# Gallus gallus AAMDC Uncharacterized protein [A0A1D5NUM3]

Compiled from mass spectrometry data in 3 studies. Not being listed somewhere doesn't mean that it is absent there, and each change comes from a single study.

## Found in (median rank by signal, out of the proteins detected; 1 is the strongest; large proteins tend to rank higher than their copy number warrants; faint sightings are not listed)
- breast muscle [no. 400 of 1300 (1 study)]
- DT40 cells [no. 3300 of 6100 (1 study)]

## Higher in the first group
- day 6 vs day 1 of chondrogenic culture, in chondrogenic micromass cultures from chicken embryonic limb bud chondroprogenitor cells: 2× (n=3)